## Copper chelation with bathocuproinedisulfonic acid versus vehicle in human SEM leukemia cells: polar metabolites

SEM B-cell acute lymphoblastic leukemia cells were cultured for 6-8 days with 50 µM bathocuproinedisulfonic acid (BCS), which limits copper uptake, or vehicle. Copper is required by cytochrome c oxidase, and dihydroorotate dehydrogenase in pyrimidine synthesis relies on a working respiratory chain.

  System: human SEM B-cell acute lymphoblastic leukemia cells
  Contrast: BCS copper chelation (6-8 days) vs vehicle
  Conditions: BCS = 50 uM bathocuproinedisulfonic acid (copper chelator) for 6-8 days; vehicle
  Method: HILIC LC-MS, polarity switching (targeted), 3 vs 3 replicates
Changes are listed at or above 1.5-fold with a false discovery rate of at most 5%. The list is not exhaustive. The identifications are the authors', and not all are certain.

Of 78 compounds tested, 19 were higher and 3 lower in “BCS” than in “vehicle”.

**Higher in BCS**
  IMP; 23-fold, 3/3 agree
  Ureidosuccinic acid; 15-fold, 3/3 agree
  Dihydroorotic acid; 14-fold, 3/3 agree
  DHAP; 13-fold, 3/3 agree
  Glycerol 3-phosphate; 8.7-fold, 3/3 agree
  Sedoheptulose 7-phosphate; 5.9-fold, 3/3 agree
  AICAR; 4.4-fold, 3/3 agree
  Hexose phosphate; 4.2-fold, 3/3 agree
  Phosphoethanolamine; 3.1-fold, 3/3 agree
  3-Phosphoglyceric acid; 2.3-fold, 3/3 agree
  NADH; 2.1-fold, 3/3 agree
  CMP; 1.9-fold, 3/3 agree
  AMP; 1.8-fold, 3/3 agree
  GMP; 1.8-fold, 3/3 agree
  UMP; 1.7-fold, 3/3 agree
  Fructose 1,6-bisphosphate; 1.7-fold, 3/3 agree
  Glucose 6-phosphate; 1.7-fold, 3/3 agree
  Ribose 5-phosphate; 1.6-fold, 3/3 agree
  Phosphoenolpyruvic acid; 1.5-fold, 3/3 agree

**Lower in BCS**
  Aspartic acid; 5-fold, 3/3 agree
  Citric acid; 4.2-fold, 3/3 agree
  UDP-GlcNAc; 2.1-fold, 3/3 agree

IMP, ureidosuccinic acid and dihydroorotic acid accumulate, while aspartic acid and citric acid fall, matching restricted respiration and a slowdown at dihydroorotate dehydrogenase. DHAP and glycerol 3-phosphate also rise several-fold, together with other glycolytic and pentose phosphate intermediates.